# stambpa (STAM-binding protein-like A) in Danio rerio [Q6TH47]

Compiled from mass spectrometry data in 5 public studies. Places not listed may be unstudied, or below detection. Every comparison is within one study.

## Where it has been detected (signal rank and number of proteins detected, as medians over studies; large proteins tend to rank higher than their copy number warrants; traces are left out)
- retina | rank 930 of 1300 (1 study)
- sperm | rank 1800 of 4700 (1 study)
- embryo | rank 3300 of 5700 (2 studies, 2600 to 3900)
- ventricle | rank 3200 of 5000 (1 study)
- atrium | rank 3500 of 5300 (1 study)